## Drosophila melanogaster CG33169 (Single-pass membrane and coiled-coil domain-containing protein 4 homolog) [Q8SY72]

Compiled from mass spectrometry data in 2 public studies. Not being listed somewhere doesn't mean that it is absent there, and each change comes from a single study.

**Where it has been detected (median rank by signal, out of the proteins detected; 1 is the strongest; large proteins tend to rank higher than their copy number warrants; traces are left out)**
  larva	rank 1800 of 5000 (1 study)
  prepupa	rank 3000 of 6900 (1 study)

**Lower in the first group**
  P. entomophila infection (6 h) vs uninfected, in dissected guts of adult male Drosophila melanogaster: 1.6x (n=5)
  P. entomophila infection (16 h) vs uninfected, in dissected guts of adult male Drosophila melanogaster: 1.7x (n=5)
  P. entomophila infection (16 h) vs uninfected, in dissected guts of adult female Drosophila melanogaster: 1.8x (n=5)